## Oryctolagus cuniculus Metavinculin (VCL) [A0A5F9C3B7]

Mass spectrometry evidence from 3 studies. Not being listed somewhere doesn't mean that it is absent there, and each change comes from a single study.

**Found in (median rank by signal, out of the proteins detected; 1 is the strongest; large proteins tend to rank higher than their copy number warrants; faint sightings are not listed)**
heart left ventricle — #19 of 4300 (1 study)
seminal plasma — #110 of 460 (1 study)
liver — #580 of 1100 (1 study)
liver (Oryctolagus cuniculus with Rabbit haemorrhagic disease virus) — #790 of 1200 (1 study)